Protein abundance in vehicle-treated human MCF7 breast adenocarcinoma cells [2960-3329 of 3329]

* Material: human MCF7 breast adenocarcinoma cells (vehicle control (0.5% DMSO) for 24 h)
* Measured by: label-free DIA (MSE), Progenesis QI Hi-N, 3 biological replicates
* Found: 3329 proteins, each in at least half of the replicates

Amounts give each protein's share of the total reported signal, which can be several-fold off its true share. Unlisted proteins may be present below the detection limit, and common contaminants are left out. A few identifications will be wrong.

BTNL2 [Q9UIR0]: 8.2 ppm; PYCR3 [Q53H96]: 8.2 ppm; IL12RB2 [Q99665]: 8.2 ppm; DHTKD1 [Q96HY7]: 8.2 ppm; RIMS1/RIMS3 [Q86UR5]: 8.2 ppm; NCDN [Q9UBB6]: 8.2 ppm; CAPN3 [P20807]: 8.2 ppm; NSUN5P2 [Q63ZY6]: 8.2 ppm; JADE2 [Q9NQC1]: 8.1 ppm; OCRL [Q01968]: 8.1 ppm; MRPL23 [Q16540]: 8.1 ppm; TERF1 [P54274]: 8 ppm; ATP10B [O94823]: 8 ppm.
MTMR3 [Q13615]: 8 ppm; USP3 [Q9Y6I4]: 8 ppm; C9orf57 [Q5W0N0]: 8 ppm; TEKT1 [Q969V4]: 8 ppm; HIPK1 [Q86Z02]: 7.9 ppm; DCK [D6RFG8]: 7.9 ppm; CAMSAP2 [Q08AD1]: 7.9 ppm; AIFM2 [Q9BRQ8]: 7.9 ppm; CPNE9 [Q8IYJ1]: 7.8 ppm; CWH43 [Q9H720]: 7.8 ppm; GNL3 [Q9BVP2]: 7.8 ppm; DENND3 [A2RUS2]: 7.8 ppm; INTS3 [Q68E01]: 7.8 ppm.
SPEF2 [Q9C093]: 7.8 ppm; DIP2A [Q14689]: 7.7 ppm; TRPM3 [Q9HCF6]: 7.7 ppm; TSNAXIP1 [Q2TAA8]: 7.7 ppm; STK10 [O94804]: 7.7 ppm; LAMA4 [Q16363]: 7.7 ppm; MICU3 [Q86XE3]: 7.7 ppm; NELFB [Q8WX92]: 7.6 ppm; NUP93 [Q8N1F7]: 7.6 ppm; DENND1B [Q6P3S1]: 7.6 ppm; GCDH [Q92947]: 7.6 ppm; KCNT1 [Q5JUK3]: 7.5 ppm; XPC [Q01831]: 7.5 ppm.
PAIP1 [Q9H074]: 7.5 ppm; FGFR2 [P21802]: 7.5 ppm; PATJ [Q8NI35]: 7.5 ppm; IFITM1/IFITM3/IFITM2 [P13164]: 7.5 ppm; RAP1GDS1 [P52306]: 7.4 ppm; PPIP5K1 [Q6PFW1]: 7.4 ppm; SIRT7 [Q9NRC8]: 7.4 ppm; RPS6KA5 [O75582]: 7.4 ppm; RAB4B [P61018]: 7.4 ppm; WASHC4 [Q2M389]: 7.4 ppm; GRAMD2B [Q96HH9]: 7.3 ppm; TLN2 [A0A1B0GVU7]: 7.3 ppm; ATP6V0A1 [Q93050]: 7.3 ppm.
ATL2 [Q8NHH9]: 7.3 ppm; PCDHB11 [Q9Y5F2]: 7.2 ppm; MALRD1 [Q5VYJ5]: 7.2 ppm; USP13 [Q92995]: 7.2 ppm; TDH [Q8IZJ6]: 7.1 ppm; CXXC5 [Q7LFL8]: 7.1 ppm; CFAP61 [Q8NHU2]: 7 ppm; TP53BP1 [Q12888]: 7 ppm; TCP11X1/TCP11X2 [B4DZS4]: 7 ppm; YARS2 [Q9Y2Z4]: 7 ppm; LRP5 [O75197]: 7 ppm; KANK1 [Q14678]: 7 ppm; MAN2B2 [Q9Y2E5]: 7 ppm.
SNAPC3 [Q92966]: 6.9 ppm; PAPSS1 [O43252]: 6.9 ppm; UBE4A [Q14139]: 6.9 ppm; TRPV5/TRPV6 [Q9NQA5]: 6.8 ppm; HMGCS1 [Q01581]: 6.8 ppm; ERC1 [Q8IUD2]: 6.8 ppm; COQ6 [Q9Y2Z9]: 6.8 ppm; TAP1 [Q03518]: 6.8 ppm; MYO16 [Q9Y6X6]: 6.8 ppm; SKP1 [P63208]: 6.8 ppm, detected in 2 of 3; ARMCX3 [Q9UH62]: 6.7 ppm; CGAS [Q8N884]: 6.7 ppm; CDK6 [Q00534]: 6.7 ppm.
ATPAF1 [Q5TC12]: 6.7 ppm; LRSAM1 [Q6UWE0]: 6.7 ppm; WFDC8 [Q8IUA0]: 6.7 ppm; GDA [Q9Y2T3]: 6.7 ppm; ELOVL2 [Q9NXB9]: 6.7 ppm; PCDHA11 [Q9Y5I1]: 6.6 ppm; SYTL2 [A0A0U1RR07]: 6.6 ppm; MTOR [B1AKP8]: 6.6 ppm; AP2A2 [O94973]: 6.5 ppm; ZFC3H1 [O60293]: 6.5 ppm; UIMC1 [Q96RL1]: 6.5 ppm; O00370 (LINE-1 retrotransposable element ORF2 protein): 6.5 ppm; ARHGAP22 [Q7Z5H3]: 6.5 ppm.
DCXR [Q7Z4W1]: 6.4 ppm; PIK3R2 [O00459]: 6.4 ppm; ANAPC1 [Q9H1A4]: 6.4 ppm; PRKCQ [Q04759]: 6.4 ppm; TOR1AIP2 [Q8NFQ8]: 6.4 ppm; ABCB6 [Q9NP58]: 6.4 ppm; SCO1 [O75880]: 6.4 ppm; SATB1 [Q01826]: 6.4 ppm; SOX5 [P35711]: 6.4 ppm; KLKB1 [P03952]: 6.3 ppm; TRAK1 [Q9UPV9]: 6.3 ppm; COPA [P53621]: 6.2 ppm; PSMD9 [O00233]: 6.2 ppm.
PIK3C3 [Q8NEB9]: 6.2 ppm; CDK13 [Q14004]: 6.2 ppm; CDH18 [D6RER2]: 6.2 ppm; SEC14L5 [O43304]: 6.1 ppm; PELP1 [Q8IZL8]: 6.1 ppm, detected in 2 of 3; MACF1 [A0A5F9ZGX0]: 6.1 ppm; NUP50 [Q9UKX7]: 6.1 ppm; IMPDH1 [P20839]: 6.1 ppm; BICC1 [Q9H694]: 6 ppm; PPP4R3A [Q6IN85]: 6 ppm; ZNF789 [Q5FWF6]: 6 ppm; BST1 [Q10588]: 5.9 ppm; ZBTB26 [Q9HCK0]: 5.9 ppm.
ARFGEF2 [Q9Y6D5]: 5.9 ppm; RCN1 [Q15293]: 5.9 ppm; EPHB4 [P54760]: 5.8 ppm; C1R [P00736]: 5.7 ppm; CLIP2 [Q9UDT6]: 5.7 ppm; EAPP [Q56P03]: 5.7 ppm; HMBS [P08397]: 5.7 ppm; RBM46 [Q8TBY0]: 5.7 ppm; FAAH [O00519]: 5.7 ppm; ARHGEF11 [O15085]: 5.6 ppm; ILVBL [A1L0T0]: 5.6 ppm; ELL2 [O00472]: 5.6 ppm; DCTD [P32321]: 5.6 ppm.
KDM3A [Q9Y4C1]: 5.6 ppm; FTO [Q9C0B1]: 5.5 ppm; WTAP [Q15007]: 5.5 ppm; HERC5 [Q9UII4]: 5.5 ppm; OGFR [Q9NZT2]: 5.5 ppm; POLR1E [Q9GZS1]: 5.4 ppm; PIGS [Q96S52]: 5.4 ppm; FILIP1 [Q7Z7B0]: 5.4 ppm; SYNJ2 [O15056]: 5.4 ppm; CDV3 [Q9UKY7]: 5.4 ppm; SAE1 [Q9UBE0]: 5.4 ppm; CD44 [P16070]: 5.4 ppm; DGAT2L7P [Q6IED9]: 5.3 ppm.
PRRC2B [Q5JSZ5]: 5.3 ppm; RELCH [Q9P260]: 5.3 ppm; FAM135A [Q9P2D6]: 5.3 ppm; TES [Q9UGI8]: 5.2 ppm; DZIP3 [Q86Y13]: 5.2 ppm; TRAPPC8 [Q9Y2L5]: 5.2 ppm; DDX50 [Q9BQ39]: 5.1 ppm; ABR [Q12979]: 5.1 ppm; SCYL2 [Q6P3W7]: 5.1 ppm; KIAA1755 [Q5JYT7]: 5.1 ppm; GBE1 [Q04446]: 5.1 ppm, detected in 2 of 3; TSPOAP1 [O95153]: 5.1 ppm; AJUBA [Q96IF1]: 5.1 ppm.
AFF4 [Q9UHB7]: 5 ppm; RLF [Q13129]: 5 ppm; ENDOD1 [O94919]: 5 ppm; NOD2 [Q9HC29]: 4.9 ppm; ADH5 [P11766]: 4.9 ppm; ABHD14B [Q96IU4]: 4.9 ppm; ZMYM4 [Q5VZL5]: 4.8 ppm; USP48 [Q86UV5]: 4.8 ppm; CPNE1 [Q99829]: 4.8 ppm; TTC39C [Q8N584]: 4.7 ppm; DOCK9 [A0A088AWN3]: 4.7 ppm; ZNF678 [Q5SXM1]: 4.7 ppm; SPHKAP [Q2M3C7]: 4.7 ppm.
MTUS2 [Q5JR59]: 4.7 ppm; RIMBP3/RIMBP3C/RIMBP3B [Q9UFD9]: 4.7 ppm; HSDL2 [Q6YN16]: 4.7 ppm; ZNF227 [Q86WZ6]: 4.7 ppm; GAB1 [Q13480]: 4.7 ppm; SMYD5 [Q6GMV2]: 4.7 ppm; ASMTL [O95671]: 4.6 ppm; INTS1 [Q8N201]: 4.6 ppm; STRN4 [Q9NRL3]: 4.6 ppm; HMCES [Q96FZ2]: 4.6 ppm; CFAP92 [Q6ZUG5]: 4.6 ppm; SEPTIN14 [Q6ZU15]: 4.6 ppm; ECE1 [P42892]: 4.5 ppm.
DOCK11 [Q5JSL3]: 4.5 ppm; RTF2 [Q9BY42]: 4.5 ppm; DOCK1 [Q14185]: 4.5 ppm; CKAP2L [Q8IYA6]: 4.4 ppm; STK38 [Q15208]: 4.4 ppm; USP33 [Q8TEY7]: 4.4 ppm; DAG1 [Q14118]: 4.4 ppm; CENPT [Q96BT3]: 4.3 ppm; MED16 [Q9Y2X0]: 4.3 ppm; CYLD [Q9NQC7]: 4.3 ppm; PIGN [O95427]: 4.3 ppm; AZGP1 [P25311]: 4.3 ppm; ABCA3 [Q99758]: 4.2 ppm.
ZFYVE1 [Q9HBF4]: 4.2 ppm; CACNA1G [A0A0B4J1X2]: 4.2 ppm; NUDT12 [Q9BQG2]: 4.2 ppm; DENND5B [Q6ZUT9]: 4.2 ppm; EXOC4 [Q96A65]: 4.2 ppm; LAMC3 [Q9Y6N6]: 4.2 ppm; CLIC6 [Q96NY7]: 4.1 ppm; DDX27 [Q96GQ7]: 4.1 ppm; EXOC6B [Q9Y2D4]: 4.1 ppm; MVD [P53602]: 4.1 ppm; DNAI3 [Q8IWG1]: 4.1 ppm; USP6 [P35125]: 4.1 ppm; KIF13A [Q9H1H9]: 4 ppm.
CLCA3P [Q9Y6N3]: 4 ppm; SDF4 [Q9BRK5]: 4 ppm; SLC26A8 [Q96RN1]: 4 ppm; PLPP5 [Q8NEB5]: 4 ppm; SAGE1 [Q9NXZ1]: 4 ppm; STX17 [P56962]: 4 ppm; ARHGAP31 [Q2M1Z3]: 4 ppm; CBX5 [P45973]: 4 ppm; MRPS34 [P82930]: 3.9 ppm; NAB2 [Q15742]: 3.9 ppm; SCP2 [P22307]: 3.9 ppm; ACY1 [Q03154]: 3.8 ppm; DPP7 [Q9UHL4]: 3.8 ppm.
STX6 [O43752]: 3.8 ppm; NCK1 [P16333]: 3.7 ppm; CCDC158 [Q5M9N0]: 3.6 ppm; ANKRD30B [Q9BXX2]: 3.6 ppm; GLYR1 [Q49A26]: 3.6 ppm; BACH2 [Q9BYV9]: 3.5 ppm; MBD5 [Q9P267]: 3.5 ppm; ATM [E9PIN0]: 3.5 ppm; COL24A1 [Q17RW2]: 3.5 ppm; NPTN [Q9Y639]: 3.5 ppm; A0A590UJK4 (Serine and arginine rich splicing factor 6): 3.5 ppm; TRMT112 [Q9UI30]: 3.4 ppm; RAE1 [P78406]: 3.4 ppm.
IKBIP [Q70UQ0]: 3.3 ppm; EXO5 [Q9H790]: 3.3 ppm; ESF1 [Q9H501]: 3.3 ppm; NUP37 [Q8NFH4]: 3.3 ppm; KIF15 [Q9NS87]: 3.3 ppm; PC [P11498]: 3.2 ppm; TXNDC16 [Q9P2K2]: 3.1 ppm; SORBS3 [O60504]: 3 ppm; CLIC5 [Q9NZA1]: 3 ppm; NSD2 [O96028]: 3 ppm; MGAT1 [P26572]: 3 ppm; USP29 [Q9HBJ7]: 2.9 ppm; ELAPOR1 [Q6UXG2]: 2.9 ppm.
DDX52 [Q9Y2R4]: 2.9 ppm; ZER1 [Q7Z7L7]: 2.9 ppm; PGAM5 [Q96HS1]: 2.9 ppm; SRA1 [Q9HD15]: 2.8 ppm; HSPBP1 [Q9NZL4]: 2.8 ppm; GLUD2 [P49448]: 2.8 ppm; IGSF3 [O75054]: 2.8 ppm; PGGHG [Q32M88]: 2.8 ppm; ROMO1 [P60602]: 2.8 ppm; RIOK3 [O14730]: 2.7 ppm; ABCC11 [Q96J66]: 2.7 ppm; PRKG2 [Q13237]: 2.7 ppm; LAMTOR1 [Q6IAA8]: 2.6 ppm.
CYB5R1 [Q9UHQ9]: 2.6 ppm; NSMAF [Q92636]: 2.6 ppm; CLTCL1 [P53675]: 2.6 ppm; GALNT6 [Q8NCL4]: 2.6 ppm; STAU2 [Q9NUL3]: 2.5 ppm; MAP3K8 [P41279]: 2.5 ppm; POTEF [A5A3E0]: 2.4 ppm; KRT20 [P35900]: 2.4 ppm; ZNF443 [Q9Y2A4]: 2.4 ppm; ALDOB [P05062]: 2.4 ppm; PEX14 [O75381]: 2.3 ppm; UBE2O [Q9C0C9]: 2.3 ppm; SCAMP1 [O15126]: 2.3 ppm.
NLRC4 [Q9NPP4]: 2.3 ppm; ABCG1 [P45844]: 2.2 ppm; MTERF4 [Q7Z6M4]: 2.1 ppm; DHRS4/DHRS4L2 [Q9BTZ2]: 2.1 ppm; LRRK2 [E9PC85]: 2.1 ppm; ACTL6B [O94805]: 1.9 ppm; NT5C3A [Q9H0P0]: 1.9 ppm; RUSC1 [Q9BVN2]: 1.9 ppm; N4BP1 [O75113]: 1.8 ppm; ZFPL1 [O95159]: 1.8 ppm; ZNF420 [Q8TAQ5]: 1.8 ppm; SFXN3 [Q9BWM7]: 1.8 ppm; MMP19 [Q99542]: 1.7 ppm.
SERPINB9 [P50453]: 1.7 ppm; MCL1 [Q07820]: 1.7 ppm, detected in 2 of 3; KIF23 [Q02241]: 1.7 ppm; CLPX [O76031]: 1.7 ppm; SEC61A2 [Q9H9S3]: 1.7 ppm; CALM1/CALM2/CALM3 [P0DP23]: 1.7 ppm; ASNSD1 [Q9NWL6]: 1.7 ppm; BAZ1B [Q9UIG0]: 1.6 ppm; HDGFL2 [Q7Z4V5]: 1.6 ppm; MAN2A1 [Q16706]: 1.6 ppm; GYG1 [P46976]: 1.6 ppm; NBAS [H0Y5G7]: 1.6 ppm; PBRM1 [Q86U86]: 1.6 ppm.
CLASP1 [Q7Z460]: 1.5 ppm; PRDX4 [Q13162]: 1.5 ppm; CEP170/CEP170P1 [Q5SW79]: 1.5 ppm; POLA2 [Q14181]: 1.5 ppm; CCDC175 [P0C221]: 1.4 ppm; LRP6 [O75581]: 1.4 ppm; SACM1L [Q9NTJ5]: 1.4 ppm; APC2 [O95996]: 1.4 ppm; CTSC [P53634]: 1.4 ppm; ABHD10 [Q9NUJ1]: 1.3 ppm; DUSP9 [Q99956]: 1.3 ppm; GAPVD1 [Q14C86]: 1.3 ppm; FBXW10 [Q5XX13]: 1.3 ppm, detected in 2 of 3.
DDX60 [Q8IY21]: 1.3 ppm; MRPS27 [Q92552]: 1.2 ppm; RPL34 [P49207]: 1.2 ppm; TTC39B [Q5VTQ0]: 1.2 ppm; DNM3 [Q9UQ16]: 1.2 ppm; TRMT10C [Q7L0Y3]: 1.2 ppm; PASK [Q96RG2]: 1.2 ppm; SEC14L1 [Q92503]: 1.1 ppm; IQCH [Q86VS3]: 1.1 ppm; MAP3K4 [Q9Y6R4]: 1.1 ppm; IMMT [Q16891]: 1.1 ppm; NUP35 [Q8NFH5]: 1.1 ppm; AP4B1 [Q9Y6B7]: 1.1 ppm.
POLR2H [P52434]: 1.1 ppm; VANGL1 [Q8TAA9]: 1.1 ppm; SRSF11 [Q05519]: 1 ppm; ABCC5 [O15440]: 0.93 ppm; KIAA1671 [Q9BY89]: 0.93 ppm; STX12 [Q86Y82]: 0.93 ppm; NCAM2 [O15394]: 0.92 ppm; BLTP3A [Q6BDS2]: 0.88 ppm; PTPRB [P23467]: 0.87 ppm; DGKD [Q16760]: 0.87 ppm; CABYR [O75952]: 0.87 ppm; ZNF224 [Q9NZL3]: 0.87 ppm; PIGK [Q92643]: 0.84 ppm.
ELP1 [O95163]: 0.81 ppm, detected in 2 of 3; MDGA1 [Q8NFP4]: 0.8 ppm; MAST2 [Q6P0Q8]: 0.79 ppm; INTS7 [Q9NVH2]: 0.77 ppm; ZNF701 [Q9NV72]: 0.76 ppm; GRIN2A [Q12879]: 0.75 ppm, detected in 2 of 3; TADA3 [O75528]: 0.74 ppm, detected in 2 of 3; CD109 [Q6YHK3]: 0.73 ppm; FER1L6 [Q2WGJ9]: 0.69 ppm; CCDC88B [A6NC98]: 0.68 ppm; GALNT7 [Q86SF2]: 0.67 ppm, detected in 2 of 3; LMAN1 [P49257]: 0.65 ppm, detected in 2 of 3; SCFD1 [Q8WVM8]: 0.62 ppm.
NDUFB4 [O95168]: 0.6 ppm, detected in 2 of 3; PTGES2 [Q9H7Z7]: 0.59 ppm; CYB5B [O43169]: 0.58 ppm, detected in 2 of 3; CC2D2B [Q6DHV5]: 0.57 ppm; VPS29 [Q9UBQ0]: 0.54 ppm; PDE5A [O76074]: 0.48 ppm, detected in 2 of 3; NCSTN [Q92542]: 0.48 ppm; CCDC150 [Q8NCX0]: 0.45 ppm; AMOT [Q4VCS5]: 0.43 ppm, detected in 2 of 3; POLG [P54098]: 0.41 ppm, detected in 2 of 3; PPIP5K2 [O43314]: 0.39 ppm; MRTO4 [Q9UKD2]: 0.38 ppm; GKN3P [P0CG01]: 0.36 ppm.
WWC1 [Q8IX03]: 0.34 ppm, detected in 2 of 3; FLYWCH1 [Q4VC44]: 0.3 ppm; ZBTB12 [Q9Y330]: 0.22 ppm; SPECC1L [Q69YQ0]: 0.18 ppm, detected in 2 of 3; CLU [P10909]: 0.12 ppm, detected in 2 of 3; TIMMDC1 [Q9NPL8]: 0.1 ppm.